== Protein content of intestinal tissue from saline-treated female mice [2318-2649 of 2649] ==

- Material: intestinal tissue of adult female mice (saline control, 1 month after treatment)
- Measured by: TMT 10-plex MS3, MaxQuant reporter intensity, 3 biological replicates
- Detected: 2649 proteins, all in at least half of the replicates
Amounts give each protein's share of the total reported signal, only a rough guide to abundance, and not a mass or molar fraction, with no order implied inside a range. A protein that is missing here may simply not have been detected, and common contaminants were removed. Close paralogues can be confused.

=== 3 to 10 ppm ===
- A1bg [Q19LI2]
- Abcf1 [Q6P542]
- Abcf3 [Q8K268]
- Abhd10 [Q6PE15]
- Abhd3 [Q91ZH7]
- Acbd3 [Q8BMP6]
- Acbd5 [Q5XG73]
- Actr1a [P61164]
- Add1 [Q9QYC0]
- Afm [O89020]
- Ang4 [Q3TMQ6]
- Apoo [Q9DCZ4]
- Atp6v1a [P50516]
- Bag2 [Q91YN9]
- Bag4 [Q8CI61]
- Bzw2 [Q91VK1]
- Calu [O35887]
- Cars2 [Q8BYM8]
- Casp8 [O89110]
- Cdk11b [P24788]
- Ceacam1/Ceacam2 [P31809]
- Chchd3 [Q9CRB9]
- Cisd3 [B1AR13]
- Cln5 [Q3UMW8]
- Clptm1 [Q8VBZ3]
- Col1a2 [Q01149]
- Cops2 [P61202]
- Cops6 [O88545]
- Cops8 [Q8VBV7]
- Cpn1 [Q9JJN5]
- Crybg1 [E9PVP1]
- Cse1l [Q9ERK4]
- Csnk1a1 [Q8BK63]
- Csrp2 [P97314]
- Ctbp1 [O88712]
- Cyb5r4 [Q3TDX8]
- Cyp2c29 [Q64458]
- Cyp4f16 [Q99N17]
- Dad1 [P61804]
- Dars2 [Q8BIP0]
- Ddx46 [Q569Z5]
- Deptor [Q570Y9]
- Derl1 [Q99J56]
- Dhcr7 [O88455]
- Dip2a [Q8BWT5]
- Dip2b [Q3UH60]
- Dock7 [Q8R1A4]
- Efemp1 [Q8BPB5]
- Efnb2 [P52800]
- Ehd4 [Q9EQP2]
- Eif2s2 [Q99L45]
- Eif3g [Q9Z1D1]
- Elavl1 [P70372]
- Eogt [Q8BYW9]
- Epb41 [P48193]
- Esrp1 [Q3US41]
- Fat1 [F2Z4A3]
- Fetub [Q9QXC1]
- Fhl2 [O70433]
- Fkbp5 [Q64378]
- Fkbp8 [O35465]
- Fubp1 [Q91WJ8]
- Gak [Q99KY4]
- Galk1 [Q9R0N0]
- Ggact [Q923B0]
- Gm21992 [F7BGR7]
- Gmpr2 [Q99L27]
- Gne [Q91WG8]
- Gpd1l [Q3ULJ0]
- Gsk3a/Gsk3b [Q2NL51]
- Gstz1 [Q9WVL0]
- H1-5 [P43276]
- Hmox2 [O70252]
- Hnrnph3 [D3YWT1]
- Ifi47 [Q61635]
- Ifit1 [Q64282]
- Igkv13-84 [A0A140T8N3]
- Igkv5-39 [A0A075B5M7]
- Itga8 [A2ARA8]
- Itgax [Q9QXH4]
- Itpa [Q9D892]
- Kcnab2 [P62482]
- Klkb1 [P26262]
- Kpna4 [O35343]
- Ktn1 [A0A087WQF8]
- L2hgdh [Q91YP0]
- Ltbp4 [Q8K4G1]
- Magi1 [Q6RHR9]
- Malrd1 [A2AJX4]
- Mark2 [Q05512]
- Mbnl1 [Q9JKP5]
- Mcat [Q8R3F5]
- Me3 [Q8BMF3]
- Med23 [Q80YQ2]
- Mettl14 [Q3UIK4]
- Mink1 [Q5SXG3]
- Mlycd [Q99J39]
- Mptx1 [Q8R1M8]
- Mrpl2 [Q9D773]
- Mrpl39 [Q9JKF7]
- Mrps22 [Q9CXW2]
- Mtmr12 [Q80TA6]
- Myl9 [Q9CQ19]
- Ncam2 [O35136]
- Ndufaf4 [Q9D1H6]
- Ndufb11 [O09111]
- Necap2 [Q9D1J1]
- Nfia/Nfix [Q02780]
- Nfkb1 [P25799]
- Nhp2 [Q9CRB2]
- Nipsnap1 [O55125]
- Nmes1 [Q810Q5]
- Nolc1 [E9Q5C9]
- Nudt16l1 [Q8VHN8]
- Nudt2 [P56380]
- Ogfod1 [Q3U0K8]
- Pak3/Pak2/Pak1 [Q61036]
- Papln [Q9EPX2]
- Pcbp2 [Q61990]
- Pdxdc1 [Q99K01]
- Pef1 [Q8BFY6]
- Pglyrp1 [O88593]
- Plekha6 [Q7TQG1]
- Podxl [Q9R0M4]
- Polr2c [P97760]
- Ppp1r12b [Q8BG95]
- Preb [Q9WUQ2]
- Prrc1 [Q3UPH1]
- Psmd12 [Q9D8W5]
- Pstpip2 [Q99M15]
- Ptcd3 [Q14C51]
- Ptk7 [Q8BKG3]
- Ptpn2 [Q06180]
- Rab35 [Q6PHN9]
- Rab3d/Rab3c [P35276]
- Rabgap1l [A6H6A9]
- Rabif [Q91X96]
- Rap1gds1 [E9Q912]
- Rdh13 [Q8CEE7]
- Rpl37 [Q9D823]
- Rps28 [P62858]
- Scrn3 [Q3TMH2]
- Sh3bgrl2 [Q8BG73]
- Shtn1 [Q8K2Q9]
- Siae [P70665]
- Slc16a3 [P57787]
- Slc26a3 [Q9WVC8]
- Slc37a4 [Q9D1F9]
- Slc4a4 [O88343]
- Smap1 [Q91VZ6]
- Smarca4/Smarca2 [Q3TKT4]
- Smtn [Q921U8]
- Snx2 [Q9CWK8]
- Spta1 [P08032]
- Srsf1 [Q6PDM2]
- St13 [Q99L47]
- Stag2 [O35638]
- Stx12 [Q9ER00]
- Stxbp2 [Q64324]
- Tcaf2 [Q921K8]
- Thbs1 [P35441]
- Thoc6 [Q5U4D9]
- Timm9 [Q9WV98]
- Tm7sf2 [Q71KT5]
- Tmem120a [Q8C1E7]
- Top2a [Q01320]
- Tpd52 [Q62393]
- Trappc9 [Q3U0M1]
- Txndc12 [Q9CQU0]
- U2af1 [Q9D883]
- Ubqln4 [Q99NB8]
- Ugt2b17 [P17717]
- Uprt [B1AVZ0]
- Uqcc1 [Q9CWU6]
- Usp10 [P52479]
- Usp4 [P35123]
- Vamp8 [O70404]
- Vps36 [Q91XD6]
- Wdr33 [Q8K4P0]
- Wdr77 [Q99J09]
- Xrcc5 [P27641]
- Zbtb8os [Q505B7]
- Zfpl1 [Q9DB43]
- Zpr1 [Q62384]

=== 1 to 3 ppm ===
- Abracl [Q4KML4]
- Acad8 [Q9D7B6]
- Afdn [Q9QZQ1]
- Anks4b [Q8K3X6]
- Anxa1 [P10107]
- Ap1g2 [O88512]
- Apoa2 [P09813]
- Arhgef1 [Q61210]
- Arpc5l [Q9D898]
- Atad1 [Q9D5T0]
- Atp5pd [Q9DCX2]
- Atp6v0a2 [P15920]
- Atp6v1b2/Atp6v1b1 [P62814]
- Atp6v1e1 [P50518]
- Cblif [P52787]
- Cd5l [Q9QWK4]
- Ciao1 [Q99KN2]
- Cib1 [Q9Z0F4]
- Cnpy2 [Q9QXT0]
- Cops4 [O88544]
- Cux1 [P70403]
- Cybc1 [Q3TYS2]
- Cyp2c55 [Q9D816]
- Dao [P18894]
- Ddi2 [A2ADY9]
- Ddx19a [Q61655]
- Dop1b/Dop1a [Q3UHQ6]
- Dpysl5 [Q9EQF6]
- Drg1 [P32233]
- Dynlrb1 [P62627]
- Ece1 [Q4PZA2]
- Eci2/Eci3 [Q9WUR2]
- Eef1b [O70251]
- Eif3k [Q9DBZ5]
- Ephb2 [P54763]
- Erbb2 [P70424]
- Ergic1 [Q9DC16]
- Esam [Q925F2]
- Fbxo6 [Q9QZN4]
- Fbxw11/Btrc [Q5SRY7]
- Fkbp3 [Q62446]
- Fscn1 [Q61553]
- Fuca2 [Q99KR8]
- Gan [Q8CA72]
- Gimd1 [E9PW74]
- Gm766 [B7ZWN4]
- Golga1 [Q9CW79]
- H1-1 [P43275]
- Hdac1 [O09106]
- Homer1 [Q9Z2Y3]
- Hsd3b3 [P26150]
- Hspb1 [P14602]
- Iba57 [Q8CAK1]
- Igkv8-24 [A0A140T8P5]
- Il10rb [Q61190]
- Khsrp [Q3U0V1]
- Klc4 [Q9DBS5]
- Lman1 [Q9D0F3]
- Lmod1 [Q8BVA4]
- Magt1 [Q9CQY5]
- Mccc1 [Q99MR8]
- Mrps35 [Q8BJZ4]
- Mrs2 [Q5NCE8]
- Naa15 [Q80UM3]
- Nadk2 [Q8C5H8]
- Nagpa [Q8BJ48]
- Ndufa10 [Q99LC3]
- Nfxl1 [E9Q8I7]
- Ngly1 [Q9JI78]
- Nhlrc3 [Q8CCH2]
- Npnt [Q91V88]
- Nudt3 [Q9JI46]
- Odr4 [Q4PJX1]
- Opa1 [P58281]
- Pck2 [Q8BH04]
- Pctp [P53808]
- Pde12 [Q3TIU4]
- Pds5a [Q6A026]
- Picalm [Q7M6Y3]
- Pipox [Q9D826]
- Plxna2/Plxna4/Plxna1 [P70207]
- Ppm1g [Q61074]
- Ppp2r5e [Q61151]
- Ppp3cb [P48453]
- Prcp [Q7TMR0]
- Ptma [P26350]
- Ptrh2 [Q8R2Y8]
- Rabep2 [Q91WG2]
- Ranbp1 [P34022]
- Retnlg [Q8K426]
- Rpl36 [P47964]
- Rps6ka3 [P18654]
- Scfd1 [Q8BRF7]
- Sdsl [Q8R238]
- Seh1l [Q8R2U0]
- Serpina3n [Q91WP6]
- Shpk [Q9D5J6]
- Slc13a2 [Q9ES88]
- Slc30a5 [Q8R4H9]
- Smarcc2 [Q6PDG5]
- Snap29 [Q9ERB0]
- Snu13 [Q9D0T1]
- Spon1 [Q8VCC9]
- Ssb [P32067]
- Stk25 [Q9Z2W1]
- Stk38 [Q91VJ4]
- Sts [P50427]
- Stx5 [Q8K1E0]
- Tap2 [P36371]
- Tbc1d8b [A3KGB4]
- Thoc1 [Q8R3N6]
- Tinagl1 [Q99JR5]
- Tmod3 [Q9JHJ0]
- Tmt1a [Q8C6B0]
- Trappc8 [A0A286YCX6]
- Txnrd3 [Q99MD6]
- Wdr20 [Q9D5R2]
- Ypel5 [P62700]
- Zfp869 [Q9DC47]

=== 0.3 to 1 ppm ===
- Adam9 [Q61072]
- Asap1 [Q9QWY8]
- Atl2 [Q6PA06]
- Atp5mf [P56135]
- Bud31 [Q6PGH1]
- Cdipt [Q8VDP6]
- Clint1 [Q99KN9]
- Dst [Q91ZU6]
- Galnt3 [P70419]
- Inpp1 [P49442]
- Ist1 [Q9CX00]
- Itgb7 [P26011]
- Mrc2 [Q64449]
- Mtx1 [P47802]
- Ndufs4 [Q9CXZ1]
- Phospho1 [Q8R2H9]
- Plin3 [Q9DBG5]
- Prkar1a [Q9DBC7]
- Ptbp3 [Q8BHD7]
- Rsu1 [Q01730]
- Sec61b [Q9CQS8]
- Smim24 [Q0VG18]
- Srp72 [F8VQC1]
- Timm50 [Q9D880]
- Uchl3/Uchl4 [Q9JKB1]
- Ufm1 [P61961]

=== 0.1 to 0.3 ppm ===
- Ndufs5 [Q99LY9]
- Sh3glb1/Sh3glb2 [Q9JK48]

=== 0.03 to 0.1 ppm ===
- Ostf1 [Q62422]